Triticum aestivum Cytochrome b-c1 complex subunit Rieske mitochondrial (CAMPLR22A2D_LOCUS2870)

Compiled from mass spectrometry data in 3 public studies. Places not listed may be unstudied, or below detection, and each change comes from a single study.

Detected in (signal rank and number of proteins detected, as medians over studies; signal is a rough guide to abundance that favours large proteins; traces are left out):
root [no. 580 of 6100 (1 study)]
leaf [no. 670 of 4100 (1 study)]
wheat flour [no. 1100 of 1900 (1 study)]